TRAF-type zinc finger domain-containing protein 1 (TRAFD1), Sus scrofa

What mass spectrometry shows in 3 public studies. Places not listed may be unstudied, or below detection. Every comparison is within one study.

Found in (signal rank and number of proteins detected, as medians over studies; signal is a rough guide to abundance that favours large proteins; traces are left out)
  pancreatic ductal organoids	no. 2800 of 8300 (1 study)
  liver	no. 3100 of 5600 (1 study)
  pancreas	no. 4700 of 6900 (1 study)